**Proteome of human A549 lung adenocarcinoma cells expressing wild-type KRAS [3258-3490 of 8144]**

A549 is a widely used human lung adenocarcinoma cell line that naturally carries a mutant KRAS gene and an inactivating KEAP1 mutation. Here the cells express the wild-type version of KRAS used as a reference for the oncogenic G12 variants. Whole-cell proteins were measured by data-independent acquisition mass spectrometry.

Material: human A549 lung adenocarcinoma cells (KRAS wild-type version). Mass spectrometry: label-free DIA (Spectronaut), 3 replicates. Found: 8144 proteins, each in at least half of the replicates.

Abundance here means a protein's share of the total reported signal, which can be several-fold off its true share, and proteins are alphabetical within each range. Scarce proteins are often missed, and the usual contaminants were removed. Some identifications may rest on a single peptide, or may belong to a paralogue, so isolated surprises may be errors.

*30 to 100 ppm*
{"Gene": "ABHD14B", "Accession": "Q96IU4", "Description": "Putative protein-lysine deacylase ABHD14B"}
{"Gene": "ACSF2", "Accession": "Q96CM8", "Description": "Medium-chain acyl-CoA ligase ACSF2, mitochondrial"}
{"Gene": "ACSF3", "Accession": "Q4G176", "Description": "Malonate--CoA ligase ACSF3, mitochondrial"}
{"Gene": "ACTL6B", "Accession": "O94805", "Description": "Actin-like protein 6B"}
{"Gene": "ACTR10", "Accession": "Q9NZ32", "Description": "Actin-related protein 10"}
{"Gene": "ADAM17", "Accession": "P78536", "Description": "Disintegrin and metalloproteinase domain-containing protein 17"}
{"Gene": "ADO", "Accession": "Q96SZ5", "Description": "2-aminoethanethiol dioxygenase"}
{"Gene": "ADPRS", "Accession": "Q9NX46", "Description": "ADP-ribosylhydrolase ARH3"}
{"Gene": "AFDN", "Accession": "P55196", "Description": "Afadin"}
{"Gene": "AGPAT5", "Accession": "Q9NUQ2", "Description": "1-acyl-sn-glycerol-3-phosphate acyltransferase epsilon"}
{"Gene": "AK6", "Accession": "Q9Y3D8", "Description": "Adenylate kinase isoenzyme 6"}
{"Gene": "AKAP13", "Accession": "Q12802", "Description": "A-kinase anchor protein 13"}
{"Gene": "ANAPC1", "Accession": "Q9H1A4", "Description": "Anaphase-promoting complex subunit 1"}
{"Gene": "AP1G2", "Accession": "O75843", "Description": "AP-1 complex subunit gamma-like 2"}
{"Gene": "AP1S2", "Accession": "P56377", "Description": "AP-1 complex subunit sigma-2"}
{"Gene": "APOL2", "Accession": "Q9BQE5", "Description": "Apolipoprotein L2"}
{"Gene": "APPL1", "Accession": "Q9UKG1", "Description": "DCC-interacting protein 13-alpha"}
{"Gene": "APPL2", "Accession": "Q8NEU8", "Description": "DCC-interacting protein 13-beta"}
{"Gene": "ARFGEF2", "Accession": "Q9Y6D5", "Description": "Brefeldin A-inhibited guanine nucleotide-exchange protein 2"}
{"Gene": "ARHGAP29", "Accession": "Q52LW3", "Description": "Rho GTPase-activating protein 29"}
{"Gene": "ARIH1", "Accession": "Q9Y4X5", "Description": "E3 ubiquitin-protein ligase ARIH1"}
{"Gene": "ARL2BP", "Accession": "Q9Y2Y0", "Description": "ADP-ribosylation factor-like protein 2-binding protein"}
{"Gene": "ARPP19", "Accession": "P56211", "Description": "cAMP-regulated phosphoprotein 19"}
{"Gene": "ARRB2", "Accession": "P32121", "Description": "Beta-arrestin-2"}
{"Gene": "ATP6V1D", "Accession": "Q9Y5K8", "Description": "V-type proton ATPase subunit D"}
{"Gene": "ATRAID", "Accession": "Q6UW56", "Description": "All-trans retinoic acid-induced differentiation factor"}
{"Gene": "B3GAT3", "Accession": "O94766", "Description": "Galactosylgalactosylxylosylprotein 3-beta-glucuronosyltransferase 3"}
{"Gene": "BCR", "Accession": "P11274", "Description": "Breakpoint cluster region protein"}
{"Gene": "BET1", "Accession": "O15155", "Description": "BET1 homolog"}
{"Gene": "BMPR2", "Accession": "Q13873", "Description": "Bone morphogenetic protein receptor type-2"}
{"Gene": "BOD1L1", "Accession": "Q8NFC6", "Description": "Biorientation of chromosomes in cell division protein 1-like 1"}
{"Gene": "BRD3", "Accession": "Q15059", "Description": "Bromodomain-containing protein 3"}
{"Gene": "BRD8", "Accession": "Q9H0E9", "Description": "Bromodomain-containing protein 8"}
{"Gene": "BUD31", "Accession": "P41223", "Description": "Protein BUD31 homolog"}
{"Gene": "CASP7", "Accession": "P55210", "Description": "Caspase-7"}
{"Gene": "CBL", "Accession": "P22681", "Description": "E3 ubiquitin-protein ligase CBL"}
{"Gene": "CCDC86", "Accession": "Q9H6F5", "Description": "Coiled-coil domain-containing protein 86"}
{"Gene": "CDC27", "Accession": "P30260", "Description": "Cell division cycle protein 27 homolog"}
{"Gene": "CFDP1", "Accession": "Q9UEE9", "Description": "Craniofacial development protein 1"}
{"Gene": "CFL2", "Accession": "Q9Y281", "Description": "Cofilin-2"}
{"Gene": "CHID1", "Accession": "Q9BWS9", "Description": "Chitinase domain-containing protein 1"}
{"Gene": "CHUK", "Accession": "O15111", "Description": "Inhibitor of nuclear factor kappa-B kinase subunit alpha"}
{"Gene": "CIAO2A", "Accession": "Q9H5X1", "Description": "Cytosolic iron-sulfur assembly component 2A"}
{"Gene": "CKB", "Accession": "P12277", "Description": "Creatine kinase B-type"}
{"Gene": "CLU", "Accession": "P10909", "Description": "Clusterin"}
{"Gene": "COG4", "Accession": "Q9H9E3", "Description": "Conserved oligomeric Golgi complex subunit 4"}
{"Gene": "COMMD5", "Accession": "Q9GZQ3", "Description": "COMM domain-containing protein 5"}
{"Gene": "COMMD8", "Accession": "Q9NX08", "Description": "COMM domain-containing protein 8"}
{"Gene": "CPNE2", "Accession": "Q96FN4", "Description": "Copine-2"}
{"Gene": "CRIP2", "Accession": "P52943", "Description": "Cysteine-rich protein 2"}
{"Gene": "CRK", "Accession": "P46108", "Description": "Adapter molecule crk"}
{"Gene": "CSTF1", "Accession": "Q05048", "Description": "Cleavage stimulation factor subunit 1"}
{"Gene": "CTU2", "Accession": "Q2VPK5", "Description": "Cytoplasmic tRNA 2-thiolation protein 2"}
{"Gene": "CUSTOS", "Accession": "Q96C57", "Description": "Protein CUSTOS"}
{"Gene": "CXADR", "Accession": "P78310", "Description": "Coxsackievirus and adenovirus receptor"}
{"Gene": "DAB2", "Accession": "P98082", "Description": "Disabled homolog 2"}
{"Gene": "DDI2", "Accession": "Q5TDH0", "Description": "Protein DDI1 homolog 2"}
{"Gene": "DHODH", "Accession": "Q02127", "Description": "Dihydroorotate dehydrogenase (quinone), mitochondrial"}
{"Gene": "DHX40", "Accession": "Q8IX18", "Description": "Probable ATP-dependent RNA helicase DHX40"}
{"Gene": "DNAJB5", "Accession": "O75953", "Description": "DnaJ homolog subfamily B member 5"}
{"Gene": "DOCK10", "Accession": "Q96BY6", "Description": "Dedicator of cytokinesis protein 10"}
{"Gene": "DOHH", "Accession": "Q9BU89", "Description": "Deoxyhypusine hydroxylase"}
{"Gene": "DPH1", "Accession": "Q9BZG8", "Description": "2-(3-amino-3-carboxypropyl)histidine synthase subunit 1"}
{"Gene": "DPH2", "Accession": "Q9BQC3", "Description": "2-(3-amino-3-carboxypropyl)histidine synthase subunit 2"}
{"Gene": "DST", "Accession": "Q03001", "Description": "Dystonin"}
{"Gene": "EDC3", "Accession": "Q96F86", "Description": "Enhancer of mRNA-decapping protein 3"}
{"Gene": "ELMOD2", "Accession": "Q8IZ81", "Description": "ELMO domain-containing protein 2"}
{"Gene": "ENDOD1", "Accession": "O94919", "Description": "Endonuclease domain-containing 1 protein"}
{"Gene": "EPS15L1", "Accession": "Q9UBC2", "Description": "Epidermal growth factor receptor substrate 15-like 1"}
{"Gene": "ESF1", "Accession": "Q9H501", "Description": "ESF1 homolog"}
{"Gene": "EXOC8", "Accession": "Q8IYI6", "Description": "Exocyst complex component 8"}
{"Gene": "EXOSC5", "Accession": "Q9NQT4", "Description": "Exosome complex component RRP46"}
{"Gene": "EXOSC8", "Accession": "Q96B26", "Description": "Exosome complex component RRP43"}
{"Gene": "FHIP2A", "Accession": "Q5W0V3", "Description": "FHF complex subunit HOOK interacting protein 2A"}
{"Gene": "FIP1L1", "Accession": "Q6UN15", "Description": "Pre-mRNA 3'-end-processing factor FIP1"}
{"Gene": "FMC1", "Accession": "Q96HJ9", "Description": "Protein FMC1 homolog"}
{"Gene": "FMNL1", "Accession": "O95466", "Description": "Formin-like protein 1"}
{"Gene": "FRMD8", "Accession": "Q9BZ67", "Description": "FERM domain-containing protein 8"}
{"Gene": "GAK", "Accession": "O14976", "Description": "Cyclin-G-associated kinase"}
{"Gene": "GNAQ", "Accession": "P50148", "Description": "Guanine nucleotide-binding protein G(q) subunit alpha"}
{"Gene": "GOLGA5", "Accession": "Q8TBA6", "Description": "Golgin subfamily A member 5"}
{"Gene": "GPN3", "Accession": "Q9UHW5", "Description": "GPN-loop GTPase 3"}
{"Gene": "GPX4", "Accession": "P36969", "Description": "Phospholipid hydroperoxide glutathione peroxidase GPX4"}
{"Gene": "GTF3C4", "Accession": "Q9UKN8", "Description": "General transcription factor 3C polypeptide 4"}
{"Gene": "GTPBP10", "Accession": "A4D1E9", "Description": "GTP-binding protein 10"}
{"Gene": "HADH", "Accession": "Q16836", "Description": "Hydroxyacyl-coenzyme A dehydrogenase, mitochondrial"}
{"Gene": "HAGH", "Accession": "Q16775", "Description": "Hydroxyacylglutathione hydrolase, mitochondrial"}
{"Gene": "HDAC6", "Accession": "Q9UBN7", "Description": "Protein deacetylase HDAC6"}
{"Gene": "HERC1", "Accession": "Q15751", "Description": "Probable E3 ubiquitin-protein ligase HERC1"}
{"Gene": "HIGD1A", "Accession": "Q9Y241", "Description": "HIG1 domain family member 1A, mitochondrial"}
{"Gene": "HIKESHI", "Accession": "Q53FT3", "Description": "Protein Hikeshi"}
{"Gene": "INO80", "Accession": "Q9ULG1", "Description": "Chromatin-remodeling ATPase INO80"}
{"Gene": "INTS11", "Accession": "Q5TA45", "Description": "Integrator complex subunit 11"}
{"Gene": "INTS7", "Accession": "Q9NVH2", "Description": "Integrator complex subunit 7"}
{"Gene": "ISYNA1", "Accession": "Q9NPH2", "Description": "Inositol-3-phosphate synthase 1"}
{"Gene": "ITSN2", "Accession": "Q9NZM3", "Description": "Intersectin-2"}
{"Gene": "KDELR1", "Accession": "P24390", "Description": "ER lumen protein-retaining receptor 1"}
{"Gene": "KEAP1", "Accession": "Q14145", "Description": "Kelch-like ECH-associated protein 1"}
{"Gene": "KLHDC4", "Accession": "Q8TBB5", "Description": "Kelch domain-containing protein 4"}
{"Gene": "LLPH", "Accession": "Q9BRT6", "Description": "Protein LLP homolog"}
{"Gene": "LMF2", "Accession": "Q9BU23", "Description": "Lipase maturation factor 2"}
{"Gene": "LONP2", "Accession": "Q86WA8", "Description": "Lon protease homolog 2, peroxisomal"}
{"Gene": "LZIC", "Accession": "Q8WZA0", "Description": "Protein LZIC"}
{"Gene": "MACROH2A1", "Accession": "O75367", "Description": "Core histone macro-H2A.1"}
{"Gene": "MAP1S", "Accession": "Q66K74", "Description": "Microtubule-associated protein 1S"}
{"Gene": "MAPK9", "Accession": "P45984", "Description": "Mitogen-activated protein kinase 9"}
{"Gene": "MARK2", "Accession": "Q7KZI7", "Description": "Serine/threonine-protein kinase MARK2"}
{"Gene": "MED1", "Accession": "Q15648", "Description": "Mediator of RNA polymerase II transcription subunit 1"}
{"Gene": "MED14", "Accession": "O60244", "Description": "Mediator of RNA polymerase II transcription subunit 14"}
{"Gene": "MED17", "Accession": "Q9NVC6", "Description": "Mediator of RNA polymerase II transcription subunit 17"}
{"Gene": "MED20", "Accession": "Q9H944", "Description": "Mediator of RNA polymerase II transcription subunit 20"}
{"Gene": "MED27", "Accession": "Q6P2C8", "Description": "Mediator of RNA polymerase II transcription subunit 27"}
{"Gene": "MELTF", "Accession": "P08582", "Description": "Melanotransferrin"}
{"Gene": "MEPCE", "Accession": "Q7L2J0", "Description": "7SK snRNA methylphosphate capping enzyme"}
{"Gene": "METTL2B", "Accession": "Q6P1Q9", "Description": "tRNA N(3)-cytidine methyltransferase METTL2B"}
{"Gene": "METTL3", "Accession": "Q86U44", "Description": "N(6)-adenosine-methyltransferase catalytic subunit METTL3"}
{"Gene": "MFN1", "Accession": "Q8IWA4", "Description": "Mitofusin-1"}
{"Gene": "MFN2", "Accession": "O95140", "Description": "Mitofusin-2"}
{"Gene": "MKI67", "Accession": "P46013", "Description": "Proliferation marker protein Ki-67"}
{"Gene": "MMUT", "Accession": "P22033", "Description": "Methylmalonyl-CoA mutase, mitochondrial"}
{"Gene": "MOB4", "Accession": "Q9Y3A3", "Description": "MOB-like protein phocein"}
{"Gene": "MORF4L1", "Accession": "Q9UBU8", "Description": "Mortality factor 4-like protein 1"}
{"Gene": "MRPL1", "Accession": "Q9BYD6", "Description": "Large ribosomal subunit protein uL1m"}
{"Gene": "MRPL46", "Accession": "Q9H2W6", "Description": "Large ribosomal subunit protein mL46"}
{"Gene": "MRPS16", "Accession": "Q9Y3D3", "Description": "Small ribosomal subunit protein bS16m"}
{"Gene": "MRPS5", "Accession": "P82675", "Description": "Small ribosomal subunit protein uS5m"}
{"Gene": "MSH3", "Accession": "P20585", "Description": "DNA mismatch repair protein Msh3"}
{"Gene": "MTA1", "Accession": "Q13330", "Description": "Metastasis-associated protein MTA1"}
{"Gene": "MTMR6", "Accession": "Q9Y217", "Description": "Phosphatidylinositol-3,5-bisphosphate 3-phosphatase MTMR6"}
{"Gene": "MTMR9", "Accession": "Q96QG7", "Description": "Myotubularin-related protein 9"}
{"Gene": "MTX2", "Accession": "O75431", "Description": "Metaxin-2"}
{"Gene": "NDUFAF7", "Accession": "Q7L592", "Description": "Protein arginine methyltransferase NDUFAF7, mitochondrial"}
{"Gene": "NDUFB1", "Accession": "O75438", "Description": "NADH dehydrogenase [ubiquinone] 1 beta subcomplex subunit 1"}
{"Gene": "NECTIN2", "Accession": "Q92692", "Description": "Nectin-2"}
{"Gene": "NEDD8", "Accession": "Q15843", "Description": "Ubiquitin-like protein NEDD8"}
{"Gene": "NFKBIB", "Accession": "Q15653", "Description": "NF-kappa-B inhibitor beta"}
{"Gene": "NFYA", "Accession": "P23511", "Description": "Nuclear transcription factor Y subunit alpha"}
{"Gene": "NME4", "Accession": "O00746", "Description": "Nucleoside diphosphate kinase, mitochondrial"}
{"Gene": "NOA1", "Accession": "Q8NC60", "Description": "Nitric oxide-associated protein 1"}
{"Gene": "NOL6", "Accession": "Q9H6R4", "Description": "Nucleolar protein 6"}
{"Gene": "NSUN4", "Accession": "Q96CB9", "Description": "5-cytosine rRNA methyltransferase NSUN4"}
{"Gene": "NUB1", "Accession": "Q9Y5A7", "Description": "NEDD8 ultimate buster 1"}
{"Gene": "NUP50", "Accession": "Q9UKX7", "Description": "Nuclear pore complex protein Nup50"}
{"Gene": "OSBPL10", "Accession": "Q9BXB5", "Description": "Oxysterol-binding protein-related protein 10"}
{"Gene": "OSBPL3", "Accession": "Q9H4L5", "Description": "Oxysterol-binding protein-related protein 3"}
{"Gene": "OSBPL5", "Accession": "Q9H0X9", "Description": "Oxysterol-binding protein-related protein 5"}
{"Gene": "OTULINL", "Accession": "Q9NUU6", "Description": "Inactive ubiquitin thioesterase OTULINL"}
{"Gene": "PARG", "Accession": "Q86W56", "Description": "Poly(ADP-ribose) glycohydrolase"}
{"Gene": "PCCA", "Accession": "P05165", "Description": "Propionyl-CoA carboxylase alpha chain, mitochondrial"}
{"Gene": "PCCB", "Accession": "P05166", "Description": "Propionyl-CoA carboxylase beta chain, mitochondrial"}
{"Gene": "PEX11B", "Accession": "O96011", "Description": "Peroxisomal membrane protein 11B"}
{"Gene": "PFKFB2", "Accession": "O60825", "Description": "6-phosphofructo-2-kinase/fructose-2,6-bisphosphatase 2"}
{"Gene": "PHF23", "Accession": "Q9BUL5", "Description": "PHD finger protein 23"}
{"Gene": "PHKB", "Accession": "Q93100", "Description": "Phosphorylase b kinase regulatory subunit beta"}
{"Gene": "PHLDB2", "Accession": "Q86SQ0", "Description": "Pleckstrin homology-like domain family B member 2"}
{"Gene": "PHYH", "Accession": "O14832", "Description": "Phytanoyl-CoA dioxygenase, peroxisomal"}
{"Gene": "PIH1D1", "Accession": "Q9NWS0", "Description": "PIH1 domain-containing protein 1"}
{"Gene": "PIK3R4", "Accession": "Q99570", "Description": "Phosphoinositide 3-kinase regulatory subunit 4"}
{"Gene": "PIR", "Accession": "O00625", "Description": "Pirin"}
{"Gene": "PNPLA6", "Accession": "Q8IY17", "Description": "Patatin-like phospholipase domain-containing protein 6"}
{"Gene": "POGLUT1", "Accession": "Q8NBL1", "Description": "Protein O-glucosyltransferase 1"}
{"Gene": "POLE", "Accession": "Q07864", "Description": "DNA polymerase epsilon catalytic subunit A"}
{"Gene": "POLR3A", "Accession": "O14802", "Description": "DNA-directed RNA polymerase III subunit RPC1"}
{"Gene": "POP4", "Accession": "O95707", "Description": "Ribonuclease P protein subunit p29"}
{"Gene": "PPIE", "Accession": "Q9UNP9", "Description": "Peptidyl-prolyl cis-trans isomerase E"}
{"Gene": "PPIG", "Accession": "Q13427", "Description": "Peptidyl-prolyl cis-trans isomerase G"}
{"Gene": "PPOX", "Accession": "P50336", "Description": "Protoporphyrinogen oxidase"}
{"Gene": "PPP1R8", "Accession": "Q12972", "Description": "Nuclear inhibitor of protein phosphatase 1"}
{"Gene": "PPP4R3B", "Accession": "Q5MIZ7", "Description": "Serine/threonine-protein phosphatase 4 regulatory subunit 3B"}
{"Gene": "PPP6R1", "Accession": "Q9UPN7", "Description": "Serine/threonine-protein phosphatase 6 regulatory subunit 1"}
{"Gene": "PRKCD", "Accession": "Q05655", "Description": "Protein kinase C delta type"}
{"Gene": "PRPF38A", "Accession": "Q8NAV1", "Description": "Pre-mRNA-splicing factor 38A"}
{"Gene": "PRUNE1", "Accession": "Q86TP1", "Description": "Exopolyphosphatase PRUNE1"}
{"Gene": "PSMD10", "Accession": "O75832", "Description": "26S proteasome non-ATPase regulatory subunit 10"}
{"Gene": "PURA", "Accession": "Q00577", "Description": "Transcriptional activator protein Pur-alpha"}
{"Gene": "RAB11FIP1", "Accession": "Q6WKZ4", "Description": "Rab11 family-interacting protein 1"}
{"Gene": "RAB4B", "Accession": "P61018", "Description": "Ras-related protein Rab-4B"}
{"Gene": "RAB5B", "Accession": "P61020", "Description": "Ras-related protein Rab-5B"}
{"Gene": "RALY", "Accession": "Q9UKM9", "Description": "RNA-binding protein Raly"}
{"Gene": "RAP1A", "Accession": "P62834", "Description": "Ras-related protein Rap-1A"}
{"Gene": "RBBP5", "Accession": "Q15291", "Description": "Retinoblastoma-binding protein 5"}
{"Gene": "RBM17", "Accession": "Q96I25", "Description": "Splicing factor 45"}
{"Gene": "RBM26", "Accession": "Q5T8P6", "Description": "RNA-binding protein 26"}
{"Gene": "RCL1", "Accession": "Q9Y2P8", "Description": "RNA 3'-terminal phosphate cyclase-like protein"}
{"Gene": "RELCH", "Accession": "Q9P260", "Description": "RAB11-binding protein RELCH"}
{"Gene": "RIDA", "Accession": "P52758", "Description": "2-iminobutanoate/2-iminopropanoate deaminase"}
{"Gene": "RIF1", "Accession": "Q5UIP0", "Description": "Telomere-associated protein RIF1"}
{"Gene": "RIPK2", "Accession": "O43353", "Description": "Receptor-interacting serine/threonine-protein kinase 2"}
{"Gene": "RIPOR1", "Accession": "Q6ZS17", "Description": "Rho family-interacting cell polarization regulator 1"}
{"Gene": "RNF126", "Accession": "Q9BV68", "Description": "E3 ubiquitin-protein ligase RNF126"}
{"Gene": "RNF181", "Accession": "Q9P0P0", "Description": "E3 ubiquitin-protein ligase RNF181"}
{"Gene": "SCYL2", "Accession": "Q6P3W7", "Description": "SCY1-like protein 2"}
{"Gene": "SDCBP", "Accession": "O00560", "Description": "Syntenin-1"}
{"Gene": "SDHD", "Accession": "O14521", "Description": "Succinate dehydrogenase [ubiquinone] cytochrome b small subunit, mitochondrial"}
{"Gene": "SEL1L", "Accession": "Q9UBV2", "Description": "Protein sel-1 homolog 1"}
{"Gene": "SF3A2", "Accession": "Q15428", "Description": "Splicing factor 3A subunit 2"}
{"Gene": "SGMS1", "Accession": "Q86VZ5", "Description": "Phosphatidylcholine:ceramide cholinephosphotransferase 1"}
{"Gene": "SIRT3", "Accession": "Q9NTG7", "Description": "NAD-dependent protein deacetylase sirtuin-3, mitochondrial"}
{"Gene": "SLC16A1", "Accession": "P53985", "Description": "Monocarboxylate transporter 1"}
{"Gene": "SLC35F6", "Accession": "Q8N357", "Description": "Solute carrier family 35 member F6"}
{"Gene": "SLC66A3", "Accession": "Q8N755", "Description": "Solute carrier family 66 member 3"}
{"Gene": "SLC6A6", "Accession": "P31641", "Description": "Sodium- and chloride-dependent taurine transporter"}
{"Gene": "SNRPC", "Accession": "P09234", "Description": "U1 small nuclear ribonucleoprotein C"}
{"Gene": "SNX4", "Accession": "O95219", "Description": "Sorting nexin-4"}
{"Gene": "SORBS3", "Accession": "O60504", "Description": "Vinexin"}
{"Gene": "SPAG1", "Accession": "Q07617", "Description": "Sperm-associated antigen 1"}
{"Gene": "SPCS1", "Accession": "Q9Y6A9", "Description": "Signal peptidase complex subunit 1"}
{"Gene": "SRA1", "Accession": "Q9HD15", "Description": "Steroid receptor RNA activator 1"}
{"Gene": "STK38", "Accession": "Q15208", "Description": "Serine/threonine-protein kinase 38"}
{"Gene": "STK38L", "Accession": "Q9Y2H1", "Description": "Serine/threonine-protein kinase 38-like"}
{"Gene": "TACC2", "Accession": "O95359", "Description": "Transforming acidic coiled-coil-containing protein 2"}
{"Gene": "TANGO6", "Accession": "Q9C0B7", "Description": "Transport and Golgi organization protein 6 homolog"}
{"Gene": "TBK1", "Accession": "Q9UHD2", "Description": "Serine/threonine-protein kinase TBK1"}
{"Gene": "TDP2", "Accession": "O95551", "Description": "Tyrosyl-DNA phosphodiesterase 2"}
{"Gene": "TMEM192", "Accession": "Q8IY95", "Description": "Transmembrane protein 192"}
{"Gene": "TOR4A", "Accession": "Q9NXH8", "Description": "Torsin-4A"}
{"Gene": "TRAPPC12", "Accession": "Q8WVT3", "Description": "Trafficking protein particle complex subunit 12"}
{"Gene": "TRIM56", "Accession": "Q9BRZ2", "Description": "E3 ubiquitin-protein ligase TRIM56"}
{"Gene": "TRIP4", "Accession": "Q15650", "Description": "Activating signal cointegrator 1"}
{"Gene": "TRMT11", "Accession": "Q7Z4G4", "Description": "tRNA (guanine(10)-N(2))-methyltransferase TRMT11"}
{"Gene": "TTI1", "Accession": "O43156", "Description": "TELO2-interacting protein 1 homolog"}
{"Gene": "UNC119B", "Accession": "A6NIH7", "Description": "Protein unc-119 homolog B"}
{"Gene": "UQCC1", "Accession": "Q9NVA1", "Description": "Ubiquinol-cytochrome c reductase complex assembly factor 1"}
{"Gene": "VAMP7", "Accession": "P51809", "Description": "Vesicle-associated membrane protein 7"}
{"Gene": "VTI1B", "Accession": "Q9UEU0", "Description": "Vesicle transport through interaction with t-SNAREs homolog 1B"}
{"Gene": "VWA8", "Accession": "A3KMH1", "Description": "von Willebrand factor A domain-containing protein 8"}
{"Gene": "WDR18", "Accession": "Q9BV38", "Description": "WD repeat-containing protein 18"}
{"Gene": "WDR35", "Accession": "Q9P2L0", "Description": "WD repeat-containing protein 35"}
{"Gene": "YIF1A", "Accession": "O95070", "Description": "Protein YIF1A"}
{"Gene": "YIPF6", "Accession": "Q96EC8", "Description": "Protein YIPF6"}
{"Gene": "YLPM1", "Accession": "P49750", "Description": "YLP motif-containing protein 1"}
{"Gene": "ZFYVE26", "Accession": "Q68DK2", "Description": "Zinc finger FYVE domain-containing protein 26"}
{"Gene": "ZNF622", "Accession": "Q969S3", "Description": "Cytoplasmic 60S subunit biogenesis factor ZNF622"}